== PBDE 100 ==

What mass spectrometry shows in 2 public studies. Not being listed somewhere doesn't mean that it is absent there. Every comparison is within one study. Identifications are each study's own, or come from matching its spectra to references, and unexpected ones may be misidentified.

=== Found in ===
- visceral adipose tissue (Homo sapiens); 1 study
- subcutaneous adipose tissue (Homo sapiens); 1 study
- blood serum (Homo sapiens); 1 study